## Protein abundance in unexposed human A549 lung epithelial cells (1 to 221 of 4426)

A549 is a widely used human cell line derived from a lung adenocarcinoma, with features of alveolar type II epithelial cells. These cells served as unexposed controls in a study of repeated radon exposure and were cultured under the same conditions as exposed cells, only without radon. Cells were lysed in a detergent buffer and whole-cell protein was measured by data-independent (SWATH) mass spectrometry.

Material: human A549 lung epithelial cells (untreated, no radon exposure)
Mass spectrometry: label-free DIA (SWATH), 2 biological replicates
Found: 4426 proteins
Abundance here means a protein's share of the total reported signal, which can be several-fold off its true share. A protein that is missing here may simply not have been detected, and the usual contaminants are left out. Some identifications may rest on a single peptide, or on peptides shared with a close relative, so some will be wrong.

rank	symbol	protein_id	protein_name	amount (%)
1	ACTB/ACTG1	P60709	Actin, cytoplasmic 1	2.3
2	H2BC12/H2BC11/H2BC17/…	O60814	Histone H2B type 1-K	2.1
3	H2AC4/H2AC11/H2AC7/…	P04908	Histone H2A type 1-B/E	1.8
4	AKR1B15/AKR1B10	C9JRZ8	Aldo-keto reductase family 1 member B15	1.7
5	H4C1	P62805	Histone H4	1.2
6	GAPDH	P04406	Glyceraldehyde-3-phosphate dehydrogenase	1.1
7	ACTBL2	Q562R1	Beta-actin-like protein 2	1
8	KRT18	P05783	Keratin, type I cytoskeletal 18	0.99
9	ALDH1A1	P00352	Aldehyde dehydrogenase 1A1	0.92
10	TUBA1B/TUBA4A/TUBA1A/…	P68363	Tubulin alpha-1B chain	0.88
11	H3C1/H3-3A/H3-4/…	P68431	Histone H3.1	0.85
12	NPM1	P06748	Nucleophosmin	0.81
13	PRDX1	Q06830	Peroxiredoxin-1	0.75
14	VIM	P08670	Vimentin	0.75
15	TKT	P29401	Transketolase	0.73
16	PKM	P14618	Pyruvate kinase PKM	0.68
17	KRT8	P05787	Keratin, type II cytoskeletal 8	0.67
18	ENO1	P06733	Alpha-enolase	0.66
19	H1-4/H1-5/H1-3/…	P10412	Histone H1.4	0.65
20	ALDOA	P04075	Fructose-bisphosphate aldolase A	0.65
21	HSP90AA1/HSP90AB1/HSP90AA2P/…	P07900	Heat shock protein HSP 90-alpha	0.64
22	TUBB4A/TUBB/TUBB4B	P04350	Tubulin beta-4A chain	0.63
23	ANXA2P2/ANXA2	A6NMY6	Putative annexin A2-like protein	0.61
24	AKR1C4/AKR1C3/AKR1C2/…	P17516	Aldo-keto reductase family 1 member C4	0.57
25	G6PD	P11413	Glucose-6-phosphate 1-dehydrogenase	0.56
26	HSPA8/HSPA2	P11142	Heat shock cognate 71 kDa protein	0.49
27	EEF1A1/EEF1A1P5	P68104	Elongation factor 1-alpha 1	0.48
28	AKR1C2/AKR1C1	P52895	Aldo-keto reductase family 1 member C2	0.48
29	HSPA5	P11021	Endoplasmic reticulum chaperone BiP	0.46
30	LDHA	P00338	L-lactate dehydrogenase A chain	0.46
31	PGD	P52209	6-phosphogluconate dehydrogenase, decarboxylating	0.43
32	PPIA	P62937	Peptidyl-prolyl cis-trans isomerase A	0.42
33	NME2/NME2P1	P22392	Nucleoside diphosphate kinase B	0.41
34	SLC3A2	P08195	Amino acid transporter heavy chain SLC3A2	0.4
35	HSP90B1	P14625	Endoplasmin	0.4
36	AKR1B1	P15121	Aldo-keto reductase family 1 member B1	0.4
37	RPLP1	P05386	Large ribosomal subunit protein P1	0.39
38	HSPA9	P38646	Stress-70 protein, mitochondrial	0.38
39	HSPD1	P10809	60 kDa heat shock protein, mitochondrial	0.38
40	ALDH3A1	P30838	Aldehyde dehydrogenase, dimeric NADP-preferring	0.37
41	MIF	P14174	Macrophage migration inhibitory factor	0.35
42	TPI1	P60174	Triosephosphate isomerase	0.34
43	RPL30	P62888	Large ribosomal subunit protein eL30	0.33
44	HNRNPC	P07910	Heterogeneous nuclear ribonucleoproteins C1/C2	0.33
45	ATP5F1B	P06576	ATP synthase F(1) complex subunit beta, mitochondrial	0.32
46	POTEF/POTEE/POTEKP/…	A5A3E0	POTE ankyrin domain family member F	0.32
47	PFN1	P07737	Profilin-1	0.31
48	TPM4	P67936	Tropomyosin alpha-4 chain	0.31
49	YWHAZ	P63104	14-3-3 protein zeta/delta	0.3
50	TUBB4B/TUBB2A/TUBB2B	P68371	Tubulin beta-4B chain	0.3
51	SLC25A3	Q00325	Solute carrier family 25 member 3	0.3
52	RPSA	P08865	Small ribosomal subunit protein uS2	0.29
53	AGR2	O95994	Anterior gradient protein 2 homolog	0.29
54	HSPB1	P04792	Heat shock protein beta-1	0.29
55	UGDH	O60701	UDP-glucose 6-dehydrogenase	0.29
56	RPL35A	P18077	Large ribosomal subunit protein eL33	0.29
57	H2BC11/H2BC17/H2BC3/…	P06899	Histone H2B type 1-J	0.28
58	CFL1/CFL2	P23528	Cofilin-1	0.28
59	C1QBP	Q07021	Complement component 1 Q subcomponent-binding protein, mitochondrial	0.27
60	HNRNPM	P52272	Heterogeneous nuclear ribonucleoprotein M	0.26
61	AKR1A1	P14550	Aldo-keto reductase family 1 member A1	0.25
62	HSPE1	P61604	10 kDa heat shock protein, mitochondrial	0.25
63	SNRPD3	P62318	Small nuclear ribonucleoprotein Sm D3	0.24
64	PDIA6	Q15084	Protein disulfide-isomerase A6	0.24
65	TUBA4A	P68366	Tubulin alpha-4A chain	0.24
66	HNRNPA2B1	P22626	Heterogeneous nuclear ribonucleoproteins A2/B1	0.23
67	EEF1A2	Q05639	Elongation factor 1-alpha 2	0.23
68	ACSL3	O95573	Fatty acid CoA ligase Acsl3	0.23
69	HNRNPU	Q00839	Heterogeneous nuclear ribonucleoprotein U	0.23
70	NAMPT	P43490	Nicotinamide phosphoribosyltransferase	0.22
71	RPS6	P62753	Small ribosomal subunit protein eS6	0.22
72	HSPA1A/HSPA1B	P0DMV8	Heat shock 70 kDa protein 1A	0.21
73	PPIB	P23284	Peptidyl-prolyl cis-trans isomerase B	0.21
74	RPL27A	P46776	Large ribosomal subunit protein uL15	0.21
75	MDH2	P40926	Malate dehydrogenase, mitochondrial	0.2
76	NQO1	P15559	NAD(P)H dehydrogenase [quinone] 1	0.2
77	GSTP1	P09211	Glutathione S-transferase P	0.2
78	GPI	P06744	Glucose-6-phosphate isomerase	0.2
79	PGAM1	P18669	Phosphoglycerate mutase 1	0.2
80	HNRNPK	P61978	Heterogeneous nuclear ribonucleoprotein K	0.2
81	SLC25A5/SLC25A4/SLC25A6/…	P05141	ADP/ATP translocase 2	0.2
82	LDHB	P07195	L-lactate dehydrogenase B chain	0.2
83	EEF2	P13639	Elongation factor 2	0.2
84	PGK1	P00558	Phosphoglycerate kinase 1	0.2
85	EZR/MSN/RDX	P15311	Ezrin	0.2
86	RPS25	P62851	Small ribosomal subunit protein eS25	0.19
87	NEDD4	P46934	E3 ubiquitin-protein ligase NEDD4	0.19
88	KRT7	P08729	Keratin, type II cytoskeletal 7	0.19
89	RPL4	P36578	Large ribosomal subunit protein uL4	0.19
90	RPL18	Q07020	Large ribosomal subunit protein eL18	0.19
91	RPL13	P26373	Large ribosomal subunit protein eL13	0.19
92	EIF4A1	P60842	Eukaryotic initiation factor 4A-I	0.18
93	UCHL1	P09936	Ubiquitin carboxyl-terminal hydrolase isozyme L1	0.18
94	PHB2	Q99623	Prohibitin-2	0.18
95	RPL10	P27635	Large ribosomal subunit protein uL16	0.18
96	ANXA1	P04083	Annexin A1	0.17
97	CLTCL1/CLTC	P53675	Clathrin heavy chain 2	0.17
98	ATP5F1A	P25705	ATP synthase F(1) complex subunit alpha, mitochondrial	0.17
99	GANAB	Q14697	Neutral alpha-glucosidase AB	0.17
100	RPS7	P62081	Small ribosomal subunit protein eS7	0.16
101	RPS2	P15880	Small ribosomal subunit protein uS5	0.16
102	PRDX3	P30048	Thioredoxin-dependent peroxide reductase, mitochondrial	0.16
103	RPS18	P62269	Small ribosomal subunit protein uS13	0.16
104	LMNA	P02545	Prelamin-A/C	0.16
105	PLEC	Q15149	Plectin	0.16
106	SRSF3	P84103	Serine/arginine-rich splicing factor 3	0.16
107	NCL	P19338	Nucleolin	0.16
108	PON2	Q15165	Serum paraoxonase/arylesterase 2	0.16
109	PHB1	P35232	Prohibitin 1	0.16
110	SRSF4/SRSF6	Q08170	Serine/arginine-rich splicing factor 4	0.16
111	RPLP2	P05387	Large ribosomal subunit protein P2	0.15
112	PCBP1	Q15365	Poly(rC)-binding protein 1	0.15
113	RACK1	P63244	Small ribosomal subunit protein RACK1	0.15
114	ACTN4	O43707	Alpha-actinin-4	0.15
115	IDH1	O75874	Isocitrate dehydrogenase [NADP] cytoplasmic	0.15
116	VAT1	Q99536	Synaptic vesicle membrane protein VAT-1 homolog	0.15
117	ANXA4	P09525	Annexin A4	0.14
118	CCT8	P50990	T-complex protein 1 subunit theta	0.14
119	RPS13	P62277	Small ribosomal subunit protein uS15	0.14
120	RPS3	P23396	Small ribosomal subunit protein uS3	0.14
121	FLNA	P21333	Filamin-A	0.14
122	RPS4X/RPS4Y2	P62701	Small ribosomal subunit protein eS4, X isoform	0.14
123	PDIA3	P30101	Protein disulfide-isomerase A3	0.14
124	CTSD	P07339	Cathepsin D	0.14
125	RAN	P62826	GTP-binding nuclear protein Ran	0.14
126	CANX	P27824	Calnexin	0.13
127	RPL23	P62829	Large ribosomal subunit protein uL14	0.13
128	RPL11	P62913	Large ribosomal subunit protein uL5	0.13
129	MAT2A	P31153	S-adenosylmethionine synthase isoform type-2	0.13
130	RPL6	Q02878	Large ribosomal subunit protein eL6	0.13
131	RPL22	P35268	Large ribosomal subunit protein eL22	0.13
132	CKAP5	Q14008	Cytoskeleton-associated protein 5	0.13
133	P4HB	P07237	Protein disulfide-isomerase	0.13
134	EPHX1	P07099	Epoxide hydrolase 1	0.13
135	VDAC2	P45880	Non-selective voltage-gated ion channel VDAC2	0.13
136	RPL13A/RPL13AP3	P40429	Large ribosomal subunit protein uL13	0.13
137	RPL24	P83731	Large ribosomal subunit protein eL24	0.12
138	RPS8	P62241	Small ribosomal subunit protein eS8	0.12
139	KPNB1	Q14974	Importin subunit beta-1	0.12
140	MDH1	P40925	Malate dehydrogenase, cytoplasmic	0.12
141	RPL7	P18124	Large ribosomal subunit protein uL30	0.12
142	RPS3A	P61247	Small ribosomal subunit protein eS1	0.12
143	XRCC5	P13010	X-ray repair cross-complementing protein 5	0.12
144	HNRNPH1	P31943	Heterogeneous nuclear ribonucleoprotein H	0.11
145	FLNB	O75369	Filamin-B	0.11
146	RPL14	P50914	Large ribosomal subunit protein eL14	0.11
147	RPS10	P46783	Small ribosomal subunit protein eS10	0.11
148	RPL3	P39023	Large ribosomal subunit protein uL3	0.11
149	RPS26	P62854	Small ribosomal subunit protein eS26	0.11
150	RPS14	P62263	Small ribosomal subunit protein uS11	0.11
151	PTGES3	Q15185	Prostaglandin E synthase 3	0.11
152	RPL27	P61353	Large ribosomal subunit protein eL27	0.1
153	VDAC3	Q9Y277	Non-selective voltage-gated ion channel VDAC3	0.1
154	GSR	P00390	Glutathione reductase, mitochondrial	0.1
155	RPL10A	P62906	Large ribosomal subunit protein uL1	0.1
156	MYL6	P60660	Myosin light polypeptide 6	0.1
157	PSAP	P07602	Prosaposin	0.099
158	DDOST	P39656	Dolichyl-diphosphooligosaccharide--protein glycosyltransferase 48 kDa subunit	0.099
159	MACROH2A1	O75367	Core histone macro-H2A.1	0.098
160	VCP	P55072	Transitional endoplasmic reticulum ATPase	0.098
161	RPS29	P62273	Small ribosomal subunit protein uS14	0.098
162	ACLY	P53396	ATP-citrate synthase	0.098
163	TUBB3	Q13509	Tubulin beta-3 chain	0.097
164	TALDO1	P37837	Transaldolase	0.096
165	PCBP2	Q15366	Poly(rC)-binding protein 2	0.095
166	CS	O75390	Citrate synthase, mitochondrial	0.094
167	TXN	P10599	Thioredoxin	0.094
168	FASN	P49327	Fatty acid synthase	0.094
169	BLVRB	P30043	Flavin reductase (NADPH)	0.094
170	RPL12	P30050	Large ribosomal subunit protein uL11	0.093
171	PRDX5	P30044	Peroxiredoxin-5, mitochondrial	0.092
172	SNRPG/SNRPGP15	P62308	Small nuclear ribonucleoprotein G	0.091
173	TXNRD1	Q16881	Thioredoxin reductase 1, cytoplasmic	0.09
174	NIPSNAP1	Q9BPW8	Protein NipSnap homolog 1	0.09
175	CTSL	P07711	Procathepsin L	0.089
176	ATP5PO	P48047	ATP synthase peripheral stalk subunit OSCP, mitochondrial	0.089
177	ATP2A2	P16615	Sarcoplasmic/endoplasmic reticulum calcium ATPase 2	0.089
178	HNRNPA1/HNRNPA1L3	P09651	Heterogeneous nuclear ribonucleoprotein A1	0.088
179	YWHAG	P61981	14-3-3 protein gamma	0.087
180	RPS15A	P62244	Small ribosomal subunit protein uS8	0.087
181	RPS16	P62249	Small ribosomal subunit protein uS9	0.087
182	RPL5	P46777	Large ribosomal subunit protein uL18	0.087
183	TRAP1	Q12931	Heat shock protein 75 kDa, mitochondrial	0.086
184	CPLX2	Q6PUV4	Complexin-2	0.086
185	PPID	Q08752	Peptidyl-prolyl cis-trans isomerase D	0.086
186	RPL21	P46778	Large ribosomal subunit protein eL21	0.086
187	HNRNPR	O43390	Heterogeneous nuclear ribonucleoprotein R	0.085
188	RPLP0	P05388	Large ribosomal subunit protein uL10	0.085
189	GOT2	P00505	Aspartate aminotransferase, mitochondrial	0.085
190	RPL34	P49207	Large ribosomal subunit protein eL34	0.085
191	SNRPE	P62304	Small nuclear ribonucleoprotein E	0.085
192	NONO	Q15233	Non-POU domain-containing octamer-binding protein	0.084
193	RPS24	P62847	Small ribosomal subunit protein eS24	0.084
194	RPS27/RPS27L	P42677	Small ribosomal subunit protein eS27	0.083
195	CLIC1	O00299	Chloride intracellular channel protein 1	0.083
196	CBR1	P16152	Carbonyl reductase [NADPH] 1	0.083
197	HADHA	P40939	Trifunctional enzyme subunit alpha, mitochondrial	0.082
198	ATIC	P31939	Bifunctional purine biosynthesis protein ATIC	0.082
199	RPS20	P60866	Small ribosomal subunit protein uS10	0.081
200	GDI1/GDI2	P31150	Rab GDP dissociation inhibitor alpha	0.081
201	TUFM	P49411	Elongation factor Tu, mitochondrial	0.081
202	CD44	P16070	CD44 antigen	0.08
203	MT-CO2	P00403	Cytochrome c oxidase subunit 2	0.079
204	ITGB1	P05556	Integrin beta-1	0.079
205	CPD	O75976	Carboxypeptidase D	0.079
206	NOP58	Q9Y2X3	Nucleolar protein 58	0.078
207	TGM2	P21980	Protein-glutamine gamma-glutamyltransferase 2	0.078
208	SHMT2	P34897	Serine hydroxymethyltransferase, mitochondrial	0.078
209	AHCY	P23526	Adenosylhomocysteinase	0.078
210	RAB10	P61026	Ras-related protein Rab-10	0.077
211	NUMA1	Q14980	Nuclear mitotic apparatus protein 1	0.076
212	MYL12B/MYL12A	O14950	Myosin regulatory light chain 12B	0.076
213	SLC1A5	Q15758	Neutral amino acid transporter B(0)	0.075
214	RPS5	P46782	Small ribosomal subunit protein uS7	0.075
215	RPL26/RPL26L1	P61254	Large ribosomal subunit protein uL24	0.074
216	RPL29	P47914	Large ribosomal subunit protein eL29	0.074
217	TRIM28	Q13263	Transcription intermediary factor 1-beta	0.074
218	RPN1	P04843	Dolichyl-diphosphooligosaccharide--protein glycosyltransferase subunit 1	0.074
219	HADHB	P55084	Trifunctional enzyme subunit beta, mitochondrial	0.073
220	RPS23	P62266	Small ribosomal subunit protein uS12	0.073
221	XRCC6	P12956	X-ray repair cross-complementing protein 6	0.073

Besides actin, histones, glycolytic enzymes and chaperones, the top of the list is rich in detoxifying and NADPH-producing enzymes: aldo-keto reductases (AKR1B10/B15, AKR1C family, AKR1B1), ALDH1A1, ALDH3A1, G6PD, PGD and transketolase. Many of these are NRF2 targets, and their prominence is a known hallmark of A549 cells.